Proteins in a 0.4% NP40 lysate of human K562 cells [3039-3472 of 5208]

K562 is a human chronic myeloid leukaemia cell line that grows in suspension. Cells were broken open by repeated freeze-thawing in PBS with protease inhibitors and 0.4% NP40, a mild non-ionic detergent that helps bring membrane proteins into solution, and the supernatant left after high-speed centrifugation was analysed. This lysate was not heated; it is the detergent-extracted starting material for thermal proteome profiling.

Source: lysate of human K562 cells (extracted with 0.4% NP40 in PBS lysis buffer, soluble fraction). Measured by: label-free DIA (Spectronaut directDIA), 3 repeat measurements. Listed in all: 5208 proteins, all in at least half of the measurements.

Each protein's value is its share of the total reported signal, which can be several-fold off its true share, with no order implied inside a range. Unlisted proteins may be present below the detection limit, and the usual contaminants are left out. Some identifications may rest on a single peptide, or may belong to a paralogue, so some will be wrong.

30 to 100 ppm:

| gene name | accession |
| --- | --- |
| A1BG | P04217 |
| ABHD12 | Q8N2K0 |
| ACADSB | P45954 |
| ACOX1 | Q15067 |
| ACSL1 | P33121 |
| ADAT2 | Q7Z6V5 |
| AFG2B | Q9BVQ7 |
| AGFG1 | P52594 |
| ANAPC4 | Q9UJX5 |
| ANKFY1 | Q9P2R3 |
| ANKRD28 | O15084 |
| ARFGAP2 | Q8N6H7 |
| ATP6AP1 | Q15904 |
| BIRC6 | Q9NR09 |
| BLOC1S1 | P78537 |
| BLOC1S5 | Q8TDH9 |
| CLIP1 | P30622 |
| COA4 | Q9NYJ1 |
| COG7 | P83436 |
| COG8 | Q96MW5 |
| COMMD10 | Q9Y6G5 |
| COMMD4 | Q9H0A8 |
| COQ5 | Q5HYK3 |
| COX7B | P24311 |
| CTU1 | Q7Z7A3 |
| CYP20A1 | Q6UW02 |
| DBR1 | Q9UK59 |
| DCP2 | Q8IU60 |
| DHX37 | Q8IY37 |
| DIDO1 | Q9BTC0 |
| DLGAP5 | Q15398 |
| DNAJB4 | Q9UDY4 |
| DNAJC10 | Q8IXB1 |
| EHD2 | Q9NZN4 |
| EMC10 | Q5UCC4 |
| ERLIN1 | O75477 |
| FAM120A | Q9NZB2 |
| FARS2 | O95363 |
| FNBP4 | Q8N3X1 |
| FTSJ3 | Q8IY81 |
| GALT | P07902 |
| GCDH | Q92947 |
| GDPD1 | Q8N9F7 |
| GEMIN7 | Q9H840 |
| GINS3 | Q9BRX5 |
| GLTP | Q9NZD2 |
| GPD1L | Q8N335 |
| GTF3C1 | Q12789 |
| GTF3C2 | Q8WUA4 |
| HMGCL | P35914 |
| HMGN1 | P05114 |
| HSD17B8 | Q92506 |
| HTATIP2 | Q9BUP3 |
| IRF2BP1 | Q8IU81 |
| ITPR3 | Q14573 |
| LAGE3 | Q14657 |
| LDB1 | Q86U70 |
| LIN7C | Q9NUP9 |
| LRSAM1 | Q6UWE0 |
| LRWD1 | Q9UFC0 |
| LSM5 | Q9Y4Y9 |
| MAGEC1 | O60732 |
| MAP1S | Q66K74 |
| MAP7 | Q14244 |
| MARS2 | Q96GW9 |
| MEAK7 | Q6P9B6 |
| MED30 | Q96HR3 |
| METTL16 | Q86W50 |
| MICOS13 | Q5XKP0 |
| MINPP1 | Q9UNW1 |
| MIPEP | Q99797 |
| MLLT11 | Q13015 |
| MPZL1 | O95297 |
| MRPL2 | Q5T653 |
| MRPL3 | P09001 |
| MRPS11 | P82912 |
| NAGK | Q9UJ70 |
| NCK1 | P16333 |
| NCKAP1 | Q9Y2A7 |
| NDRG2 | Q9UN36 |
| NDUFA2 | O43678 |
| NDUFS4 | O43181 |
| NECTIN2 | Q92692 |
| NHSL3 | Q9P206 |
| NT5C3A | Q9H0P0 |
| NUDT12 | Q9BQG2 |
| NUFIP2 | Q7Z417 |
| OPA3 | Q9H6K4 |
| PAK1IP1 | Q9NWT1 |
| PAM16 | Q9Y3D7 |
| PDIA5 | Q14554 |
| PEX3 | P56589 |
| PHACTR4 | Q8IZ21 |
| PHKG2 | P15735 |
| PI4KB | Q9UBF8 |
| PNMT | P11086 |
| POLR2A | P24928 |
| PPAN | Q9NQ55 |
| PPFIA1 | Q13136 |
| PPP1R14A | Q96A00 |
| PPP2CB | P62714 |
| PSTPIP2 | Q9H939 |
| PTCD1 | O75127 |
| PTDSS2 | Q9BVG9 |
| PTGFRN | Q9P2B2 |
| QPCTL | Q9NXS2 |
| RAB24 | Q969Q5 |
| RAB6B | Q9NRW1 |
| RAB9A | P51151 |
| RARS2 | Q5T160 |
| RB1 | P06400 |
| RPP38 | P78345 |
| RRAS2 | P62070 |
| RRP15 | Q9Y3B9 |
| RSRC2 | Q7L4I2 |
| SCPEP1 | Q9HB40 |
| SCRN2 | Q96FV2 |
| SEMA4C | Q9C0C4 |
| SLC38A7 | Q9NVC3 |
| SMARCAD1 | Q9H4L7 |
| SPAG7 | O75391 |
| STX5 | Q13190 |
| SURF6 | O75683 |
| TAMM41 | Q96BW9 |
| TAOK3 | Q9H2K8 |
| TBK1 | Q9UHD2 |
| TESC | Q96BS2 |
| TJP2 | Q9UDY2 |
| TMEM165 | Q9HC07 |
| TMEM50B | P56557 |
| TOX4 | O94842 |
| TP53BP1 | Q12888 |
| TRAPPC2L | Q9UL33 |
| TRMT61A | Q96FX7 |
| TSC22D4 | Q9Y3Q8 |
| TST | Q16762 |
| TWF1 | Q12792 |
| UBE2S | Q16763 |
| UBTF | P17480 |
| UQCC1 | Q9NVA1 |
| USP16 | Q9Y5T5 |
| USP8 | P40818 |
| VPS33A | Q96AX1 |
| VPS35L | Q7Z3J2 |
| WARS2 | Q9UGM6 |
| WASHC2C | Q9Y4E1 |
| WDR11 | Q9BZH6 |
| WDR33 | Q9C0J8 |
| WDR91 | A4D1P6 |
| WNK1 | Q9H4A3 |
| XPO6 | Q96QU8 |
| YIPF3 | Q9GZM5 |

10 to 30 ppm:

| gene | accession |
| --- | --- |
| AACS | Q86V21 |
| ABCC1 | P33527 |
| ABCC4 | O15439 |
| ABHD16A | O95870 |
| ABRAXAS2 | Q15018 |
| ACBD6 | Q9BR61 |
| AGA | P20933 |
| AGAP3 | Q96P47 |
| AGPAT3 | Q9NRZ7 |
| AGPAT5 | Q9NUQ2 |
| AIF1L | Q9BQI0 |
| AKAP1 | Q92667 |
| AKT2 | P31751 |
| ALDH1L2 | Q3SY69 |
| ALDH5A1 | P51649 |
| ALG8 | Q9BVK2 |
| ANAPC16 | Q96DE5 |
| APH1A | Q96BI3 |
| ARFGEF1 | Q9Y6D6 |
| ARFIP2 | P53365 |
| ARIH1 | Q9Y4X5 |
| ARIH2 | O95376 |
| ARMCX3 | Q9UH62 |
| ARPC1A | Q92747 |
| ARPC5 | O15511 |
| ASCC1 | Q8N9N2 |
| ASCC3 | Q8N3C0 |
| ATG4A | Q8WYN0 |
| BABAM1 | Q9NWV8 |
| BABAM2 | Q9NXR7 |
| BAG4 | O95429 |
| BARGIN | Q6ZT62 |
| BET1L | Q9NYM9 |
| BRCC3 | P46736 |
| BUD23 | O43709 |
| C5orf22 | Q49AR2 |
| CAND2 | O75155 |
| CAVIN2 | O95810 |
| CCDC51 | Q96ER9 |
| CD81 | P60033 |
| CDK8/CDK19 | P49336 |
| CENPH | Q9H3R5 |
| CEP170 | Q5SW79 |
| CHAC2 | Q8WUX2 |
| CHMP2A | O43633 |
| CHMP2B | Q9UQN3 |
| CHTOP | Q9Y3Y2 |
| CLASP2 | O75122 |
| CLIC6/CLIC5 | Q96NY7 |
| CLP1 | Q92989 |
| COG5 | Q9UP83 |
| COMMD7 | Q86VX2 |
| COMMD9 | Q9P000 |
| COPRS | Q9NQ92 |
| COX11 | Q9Y6N1 |
| CSK | P41240 |
| CSNK1D | P48730 |
| DAXX | Q9UER7 |
| DCAF1 | Q9Y4B6 |
| DCTD | P32321 |
| DDX27 | Q96GQ7 |
| DDX47 | Q9H0S4 |
| DDX54 | Q8TDD1 |
| DERPC | P0CG12 |
| DMAC2L | Q99766 |
| DMAP1 | Q9NPF5 |
| DPCD | Q9BVM2 |
| DPH1 | Q9BZG8 |
| DPH3 | Q96FX2 |
| DPP9 | Q86TI2 |
| DRAP1 | Q14919 |
| DTWD2 | Q8NBA8 |
| EARS2 | Q5JPH6 |
| ELOVL1 | Q9BW60 |
| ENDOD1 | O94919 |
| ERAL1 | O75616 |
| ESS2 | Q96DF8 |
| ETHE1 | O95571 |
| FADD | Q13158 |
| FADS1 | O60427 |
| FAHD1 | Q6P587 |
| FANCD2 | Q9BXW9 |
| FASTKD1 | Q53R41 |
| FBXO7 | Q9Y3I1 |
| FCSK | Q8N0W3 |
| FTO | Q9C0B1 |
| FXN | Q16595 |
| GALNT7 | Q86SF2 |
| GAN | Q9H2C0 |
| GATD1 | Q8NB37 |
| GCAT | O75600 |
| GCC2 | Q8IWJ2 |
| GCHFR | P30047 |
| GFER | P55789 |
| GHDC | Q8N2G8 |
| GINS1 | Q14691 |
| GLA | P06280 |
| GNAI2 | P04899 |
| GNB1 | P62873 |
| GNL2 | Q13823 |
| GRK2 | P25098 |
| GRN | P28799 |
| GSN | P06396 |
| GTF2B | Q00403 |
| GTF2E1 | P29083 |
| GTPBP2 | Q9BX10 |
| HAUS5 | O94927 |
| HLCS | P50747 |
| HOOK3 | Q86VS8 |
| IKBKB | O14920 |
| INTS7 | Q9NVH2 |
| ITSN2 | Q9NZM3 |
| KIF18B | Q86Y91 |
| KIF1B | O60333 |
| KIF21A | Q7Z4S6 |
| KIF4A | O95239 |
| KIFBP | Q96EK5 |
| KRTCAP2 | Q8N6L1 |
| LPCAT3 | Q6P1A2 |
| LRRC57 | Q8N9N7 |
| LSR | Q86X29 |
| LYN | P07948 |
| MAD1L1 | Q9Y6D9 |
| MAEA | Q7L5Y9 |
| MAIP1 | Q8WWC4 |
| MAN2B1 | O00754 |
| MAP2K7 | O14733 |
| MAPT | P10636 |
| MCFD2 | Q8NI22 |
| MEA1 | Q16626 |
| MED11 | Q9P086 |
| MED14 | O60244 |
| MED20 | Q9H944 |
| MICALL2 | Q8IY33 |
| MIER1 | Q8N108 |
| MLH1 | P40692 |
| MNAT1 | P51948 |
| MON1B | Q7L1V2 |
| MON2 | Q7Z3U7 |
| MPC2 | O95563 |
| MPI | P34949 |
| MRPL20 | Q9BYC9 |
| MRPL53 | Q96EL3 |
| MRPS30 | Q9NP92 |
| MSTO1 | Q9BUK6 |
| MTMR14 | Q8NCE2 |
| MTX2 | O75431 |
| NACC1 | Q96RE7 |
| NAGLU | P54802 |
| NCBP2AS2 | Q69YL0 |
| NCEH1 | Q6PIU2 |
| NDUFAF7 | Q7L592 |
| NOC3L | Q8WTT2 |
| NOP56 | O00567 |
| NSUN4 | Q96CB9 |
| NSUN6 | Q8TEA1 |
| NUB1 | Q9Y5A7 |
| OGFOD3 | Q6PK18 |
| OPTN | Q96CV9 |
| OSBPL3 | Q9H4L5 |
| OSBPL9 | Q96SU4 |
| PARG | Q86W56 |
| PAXX | Q9BUH6 |
| PCF11 | O94913 |
| PDE6D | O43924 |
| PELP1 | Q8IZL8 |
| PEX11B | O96011 |
| PGGT1B | P53609 |
| PHAX | Q9H814 |
| PHF10 | Q8WUB8 |
| PHKB | Q93100 |
| PIK3R4 | Q99570 |
| PKN1 | Q16512 |
| PLA2G15 | Q8NCC3 |
| POLD3 | Q15054 |
| POLR2G | P62487 |
| POLR3C | Q9BUI4 |
| POLR3E | Q9NVU0 |
| PPIG | Q13427 |
| PPP2R5A | Q15172 |
| PPP2R5E | Q16537 |
| PRKD2 | Q9BZL6 |
| PRPF38B | Q5VTL8 |
| PRXL2B | Q8TBF2 |
| PSMG4 | Q5JS54 |
| PXN | P49023 |
| PYCR3 | Q53H96 |
| RABEPK | Q7Z6M1 |
| RAD9A | Q99638 |
| RANBP10 | Q6VN20 |
| RCOR3 | Q9P2K3 |
| RDH10 | Q8IZV5 |
| RHOC | P08134 |
| RILP | Q96NA2 |
| RING1 | Q06587 |
| RINT1 | Q6NUQ1 |
| RIOK3 | O14730 |
| RMND5A | Q9H871 |
| RNF20 | Q5VTR2 |
| RNF213 | Q63HN8 |
| RPS6KB1 | P23443 |
| RPS6KB2 | Q9UBS0 |
| RPUSD2 | Q8IZ73 |
| RRAGC | Q9HB90 |
| RRP7A | Q9Y3A4 |
| SAP18 | O00422 |
| SCAMP2 | O15127 |
| SCO1 | O75880 |
| SEPHS2 | Q99611 |
| SETD1A | O15047 |
| SGTB | Q96EQ0 |
| SHCBP1 | Q8NEM2 |
| SIN3A | Q96ST3 |
| SKA3 | Q8IX90 |
| SLC25A20 | O43772 |
| SLC35F6 | Q8N357 |
| SLX9 | Q9NSI2 |
| SMAP1 | Q8IYB5 |
| SMARCD3 | Q6STE5 |
| SMIM20 | Q8N5G0 |
| SMIM7 | Q9BQ49 |
| SMNDC1 | O75940 |
| SPAST | Q9UBP0 |
| SRPK2 | P78362 |
| STAT2 | P52630 |
| STK39 | Q9UEW8 |
| STX10 | O60499 |
| STX12 | Q86Y82 |
| STXBP1 | P61764 |
| SVIP | Q8NHG7 |
| SWAP70 | Q9UH65 |
| SZRD1 | Q7Z422 |
| TACC1 | O75410 |
| TAPBP | O15533 |
| TARBP2 | Q15633 |
| TBL1X | O60907 |
| THG1L | Q9NWX6 |
| TLK1 | Q9UKI8 |
| TM9SF4 | Q92544 |
| TMEM11 | P17152 |
| TMEM179B | Q7Z7N9 |
| TMEM184C | Q9NVA4 |
| TMEM30A | Q9NV96 |
| TMEM41A | Q96HV5 |
| TMEM43 | Q9BTV4 |
| TMOD2 | Q9NZR1 |
| TMX4 | Q9H1E5 |
| TOE1 | Q96GM8 |
| TOR1A | O14656 |
| TOR1AIP2 | Q8NFQ8 |
| TOR4A | Q9NXH8 |
| TPX2 | Q9ULW0 |
| TRADD | Q15628 |
| TRAFD1 | O14545 |
| TRAPPC8 | Q9Y2L5 |
| TRMT1L | Q7Z2T5 |
| TRMT6 | Q9UJA5 |
| TSSC4 | Q9Y5U2 |
| TTI2 | Q6NXR4 |
| TXNIP | Q9H3M7 |
| UBE2A | P49459 |
| UBE2H | P62256 |
| UBE2Z | Q9H832 |
| UBE4B | O95155 |
| UBQLN2 | Q9UHD9 |
| USP48 | Q86UV5 |
| VARS2 | Q5ST30 |
| VCPIP1 | Q96JH7 |
| VPS11 | Q9H270 |
| VPS45 | Q9NRW7 |
| VPS50 | Q96JG6 |
| VPS53 | Q5VIR6 |
| WDR3 | Q9UNX4 |
| WDR6 | Q9NNW5 |
| WDR74 | Q6RFH5 |
| WNK4 | Q96J92 |
| XIAP | P98170 |
| YIPF6 | Q96EC8 |
| ZNF330 | Q9Y3S2 |
| ZNF385A | Q96PM9 |
| ZNF598 | Q86UK7 |
| ZNRF2 | Q8NHG8 |